== MED6 (Mediator of RNA polymerase II transcription subunit 6), Plasmodium falciparum [Q8IKE0] ==

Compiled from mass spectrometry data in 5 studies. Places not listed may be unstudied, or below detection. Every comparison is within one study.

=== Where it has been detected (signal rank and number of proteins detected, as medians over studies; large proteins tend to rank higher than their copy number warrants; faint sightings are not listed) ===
ookinetes	#980 of 1400 (1 study)
gametocytes	#2400 of 4300 (1 study)
cultured cells	#2400 of 3800 (2 studies, 2200 to 2700)
asexual blood stage (Plasmodium falciparum with Homo sapiens)	#3300 of 5900 (1 study)

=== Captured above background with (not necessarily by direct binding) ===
PfSAMS-GFP-BirA pull-down vs wild-type NF54 control pull-down [streptavidin pull-downs from schizont-stage Plasmodium falciparum NF54 parasites cultured in human erythrocytes]: quantified only in PfSAMS BioID (n=3)